Title: Lipids of epididymal white adipose tissue from young male C57BL/6J mice (negative-ion mode)

Epididymal white fat was collected from 8-week-old male C57BL/6J mice fed standard chow. Lipids were extracted in isopropanol and measured by reversed-phase LC-MS in negative-ion mode. This mode covers free fatty acids, phosphatidylethanolamines including ether (plasmalogen) forms, phosphatidylinositols, phosphatidylserines, ceramides and other acidic lipids, but not triacylglycerols. The samples are the young reference group of a study of ageing across mouse organs.

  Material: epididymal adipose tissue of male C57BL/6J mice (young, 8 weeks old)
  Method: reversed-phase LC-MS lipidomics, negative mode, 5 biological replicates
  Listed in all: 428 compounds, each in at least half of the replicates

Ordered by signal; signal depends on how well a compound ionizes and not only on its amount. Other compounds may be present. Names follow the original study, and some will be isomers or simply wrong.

1. PI 38:4
2. FA 18:1
3. FA 18:2
4. PE 36:2
5. FA 16:0
6. PE 36:1
7. PE 38:4
8. PE O-38:5
9. PS 40:6
10. PE 40:6
11. PE O-40:7
12. PE O-38:7
13. PE O-36:5
14. PE O-34:2
15. PI 38:3
16. PS 38:1
17. Cer with a 24:1 acyl chain
18. PE O-36:3
19. FA 18:0
20. PI 38:5
21. PE 36:3
22. FA 16:1
23. PS 36:2
24. PE 34:2
25. PS 40:2
26. FA 20:1
27. PE O-38:6
28. PE O-40:6
29. PE O-36:2
30. PS 38:4
31. CL 72:8
32. PE 38:6
33. PS 40:5
34. PS 38:3
35. FA 22:6
36. PE 38:5
37. PE 34:1
38. PE O-40:8
39. PS 40:3
40. PG 36:2
41. PS 36:1
42. Cer with a 24:0 acyl chain
43. FA 18:3
44. PE 40:7
45. PE O-34:3
46. PI 36:2
47. FA 22:5
48. Cer with a 24:2 acyl chain
49. FA 20:4
50. Cer with a 22:0 acyl chain
51. Cer with a 23:0 acyl chain
52. CL 72:7
53. PE 36:4
54. PS 38:6
55. PS 42:3
56. PE 38:3
57. PS 42:2
58. PS 40:7
59. PE O-40:5
60. PE O-36:4
61. Cer with a 16:0 acyl chain
62. FA 20:3
63. FA 20:2
64. PE O-36:6
65. PE 40:4
66. PE 38:2
67. FA 22:1
68. PI 40:5
69. PG 36:3
70. PE O-42:7
71. PE 37:2
72. Cer with a 23:1 acyl chain
73. FA 17:0
74. HexCer with a 22:0 acyl chain
75. HexCer 22:0;O
76. FA 20:5
77. HexCer with a 24:0 acyl chain
78. HexCer 24:0;O
79. FA 24:1
80. FA 14:0
81. PS 40:4
82. HexCer 24:1;O
83. PS 42:5
84. FA 20:0
85. PS 42:4
86. PS 34:2
87. PS 38:2
88. DHCer 20:0
89. PG 34:1
90. PS 36:3
91. HexCer with a 24:1 acyl chain
92. PI 36:1
93. PS 42:1
94. PS 38:5
95. CL 74:10
96. PE O-38:4
97. PE 38:1
98. PE O-38:3
99. FA 17:1
100. HexCer with a 23:0 acyl chain
101. PG 36:4
102. Cer with a 22:1 acyl chain
103. PS 36:0
104. CL 72:6
105. HexCer 25:0;O
106. Cer 18:0;O3/24:2
107. PS 40:8
108. PS 42:9
109. PG 38:4
110. HexCer 25:1;O
111. FA 24:6
112. PE 34:0
113. PE O-39:7
114. PE O-34:1
115. PG 44:12
116. PE O-37:5
117. LPE 18:0
118. PS 36:4
119. PE 39:4
120. PE 37:1
121. Cer with a 16:1 acyl chain
122. PG 40:8
123. PS 44:5
124. PE 34:3
125. Cholesterol sulfate
126. Cer with a 20:0 acyl chain
127. PG 36:1
128. PE O-35:2
129. PE 40:5
130. PG 34:2
131. PE O-38:2
132. CL 70:7
133. PI 40:6
134. FA 22:4
135. PS 34:1
136. PG 40:7
137. PE 35:2
138. PE O-32:1
139. Cer with a 18:0 acyl chain
140. PE O-42:8
141. deoxyCer 24:1
142. PG 38:2
143. LPE O-16:1
144. PE 40:8
145. FA 16:2
146. PE 36:5
147. PE O-40:9
148. LPE 22:6
149. PE O-39:5
150. CL 74:8
151. PS 44:3
152. Cer 18:0;O3/24:1
153. Cer with a 25:1 acyl chain
154. PS 44:4
155. LPE 16:0
156. PS 42:0
157. PS 44:0
158. FA 24:0
159. PE O-39:6
160. PE O-40:3
161. DHCer 22:0
162. LPE 20:4
163. deoxyCer 24:0
164. PS 44:7
165. PE 40:2
166. PS 42:6
167. PS 44:1
168. Cer with a 25:0 acyl chain
169. DHCer 18:0
170. Cer 18:0;O3/25:2
171. SHexCer 20:0
172. PA 36:2
173. PE O-40:4
174. PE 38:7
175. FA 24:5
176. PE 42:5
177. DHCer 16:0
178. PE 39:6
179. Cer 18:0;O3/24:0
180. SHexCer 24:2
181. HexCer 25:2;O
182. CL 70:6
183. PE 40:1
184. PE 37:4
185. deoxyCer 22:0
186. deoxyDHCer 18:0
187. PS 42:7
188. deoxyDHCer 20:0
189. LPI 18:0
190. PE O-40:2
191. Cer with a 21:0 acyl chain
192. CL 70:5
193. LPI 20:4
194. LPE 18:1
195. Cer with a 20:1 acyl chain
196. FA 24:2
197. HexCer with a 16:0 acyl chain
198. GM3 18:0
199. deoxyCer 20:0
200. PG 42:10
201. FA 22:2
202. HexCer with a 25:0 acyl chain
203. PE 39:3
204. FA 22:0
205. Cer 18:0;O3/22:1
206. PI 40:4
207. PE O-35:3
208. GM3 24:1
209. Cer with a 25:2 acyl chain
210. PE O-38:8
211. HexCer with a 25:1 acyl chain
212. PE 42:6
213. LPE 18:2
214. SHexCer 22:1
215. PE 40:3
216. CL 76:12
217. PS 44:6
218. PG 38:6
219. CL 72:5
220. Cer 18:0;O3/16:1
221. HexCer with a 20:0 acyl chain [seen in 4 of 5]
222. PE O-37:3
223. PE 32:1
224. PE 42:1
225. FA 26:1
226. Cer with a 18:1 acyl chain
227. PE 32:0
228. PE 36:0
229. PE O-37:7
230. Cer 18:0;O3/22:0
231. CerP 24:1
232. CL 70:4
233. LPE O-18:1
234. PE 42:4
235. PI 36:3
236. LPS 18:0
237. Cer 18:0;O3/23:0
238. PS 32:0
239. LPS 24:3
240. Cer with a 15:0 acyl chain
241. deoxyDHCer 22:0
242. PE O-39:3
243. HexCer 16:0;O
244. FA 22:3
245. SHexCer 22:0
246. PS 34:0
247. PS 44:11
248. PE 42:2
249. PS 44:10
250. PE O-37:2
251. FA 18:2;O
252. HexCer with a 24:2 acyl chain
253. LPE O-18:2
254. PI 40:7
255. SHexCer 24:1
256. Cer 18:0;O3/25:1
257. deoxyCer 18:0
258. PI 36:4
259. CL 76:11 [seen in 4 of 5]
260. Cer with a 24:3 acyl chain
261. FA 18:1;O
262. Cer with a 26:0 acyl chain
263. FA 26:0
264. HexCer 20:0;O
265. PG 38:5
266. PS 36:5
267. PE 35:1
268. CL 76:10
269. HexCer with a 21:0 acyl chain
270. LPG 18:2
271. LPG 18:1
272. GM3 22:0
273. Cer with a 19:0 acyl chain
274. Cer with a 26:1 acyl chain
275. PG 44:11
276. deoxyCer 14:0
277. HexCer with a 23:1 acyl chain
278. PE 44:4
279. GD1 24:1
280. deoxyDHCer 16:0
281. PG 42:11
282. PI 38:2
283. PS 44:2
284. Cer with a 18:2 acyl chain
285. PE O-36:7
286. Cer 18:0;O3/20:0 [seen in 4 of 5]
287. FA 14:1
288. HexCer with a 25:2 acyl chain
289. PE O-39:2
290. Cer 18:0;O3/16:0
291. PE 39:5
292. PE 37:3
293. HexCer 26:0;O
294. HexCer with a 22:1 acyl chain
295. HexCer with a 26:2 acyl chain
296. PA 38:4
297. PE O-36:1
298. deoxyDHCer 23:0
299. LPS 22:6
300. PE 42:3
301. MLCL 54:6 [seen in 4 of 5]
302. SHexCer 20:1
303. PG 34:3
304. LPS 26:0
305. Cer 18:0;O3/26:2
306. PA 36:3
307. PG 38:7
308. Cer with a 26:2 acyl chain
309. HexCer 22:1;O
310. SHexCer 21:0
311. PS 40:9
312. SHexCer 23:1
313. GM3 16:0
314. LPE 20:5
315. PS 42:11
316. FA 26:6
317. PE 37:5
318. PA 40:4
319. FA 24:4
320. PG 42:9
321. FA 26:4
322. Cer with a 23:2 acyl chain
323. PE 44:5
324. deoxyCer 16:0
325. deoxyDHCer 21:0
326. Cer with a 14:0 acyl chain
327. GM3 23:0
328. Cer with a 21:1 acyl chain
329. FA 28:5
330. FA 32:1
331. PE 35:3
332. deoxyDHCer 19:0
333. FA 26:5
334. Cer 18:0;O3/26:1 [seen in 4 of 5]
335. deoxyDHCer 24:0
336. PI 36:5
337. FA 28:0 [seen in 4 of 5]
338. PG 40:6
339. PS 32:1
340. Taurohyocholic acid
341. FA 26:2
342. PE 42:8
343. deoxyCer 24:2
344. SHexCer 21:1
345. GM3 24:0
346. SHexCer 20:2
347. FA 24:3
348. PE 39:1
349. FA 30:0
350. FA 28:6
351. PG 35:2
352. Taurocholic acid
353. FA 22:6;O
354. Cer 18:0;O3/25:0 [seen in 4 of 5]
355. PS 44:8
356. Cer with a 17:0 acyl chain
357. FA 14:2
358. LPS 21:0 [seen in 4 of 5]
359. LPI 16:0
360. PG 42:8
361. SHexCer 18:0
362. PG 40:5
363. PE 33:1
364. PE 32:2
365. SHexCer 16:0
366. PE 42:9 [seen in 4 of 5]
367. LPG 22:6
368. PE 42:10
369. PE O-42:9
370. LPI 18:2
371. LPE O-20:1 [seen in 4 of 5]
372. SHexCer 25:2
373. LPG 18:0
374. PS 34:3
375. LPS 28:0
376. LPI 18:1
377. PI 38:6
378. PA 36:4 [seen in 4 of 5]
379. PE 36:6
380. Cer with a 18:3 acyl chain
381. LPE 17:0 [seen in 4 of 5]
382. LPE 22:5
383. LPS 18:1
384. LPA 18:1
385. LPS 24:2
386. HexCer 18:0;O
387. LPS 18:2
388. PI 34:3
389. FA 28:1 [seen in 4 of 5]
390. GD1 22:0
391. PE 40:9 [seen in 4 of 5]
392. HexCer 18:1;O
393. FA 20:3;O
394. CerP 16:0
395. LPE 16:1
396. S1P
397. LPS 20:4
398. deoxyDHCer 14:0
399. PG 35:1
400. GD1 18:0
401. SHexCer 18:1
402. DHCer 14:0
403. PA 34:1
404. FA 20:1;O
405. FA 20:2;O
406. LPE O-18:3 [seen in 4 of 5]
407. PG 31:0
408. LPS 27:0
409. CL 76:9 [seen in 3 of 5]
410. deoxyDHCer 15:0 [seen in 3 of 5]
411. PE 37:6
412. SHexCer 24:0 [seen in 4 of 5]
413. PE 42:11
414. FA 26:3
415. PG 40:4 [seen in 4 of 5]
416. LPE 22:4 [seen in 4 of 5]
417. FA 28:7
418. LPS 16:0
419. PI 38:1
420. LPS 28:1
421. PE 34:4
422. LPS 20:1 [seen in 3 of 5]
423. LPI 20:3
424. PI 40:2
425. PE 44:10
426. FA 22:5;O
427. LPE 20:3
428. FA 20:4;O [seen in 3 of 5]

Free oleic, linoleic and palmitic acids rank high, matching the fatty acids that dominate adipocyte triglyceride stores; part of this free pool may come from lipolysis during tissue handling. Arachidonate-containing PI 38:4 leads the list, and many ether-linked PE species (PE O-38:5, PE O-40:7) are prominent. Trace taurine-conjugated bile acids are most likely carried in with blood.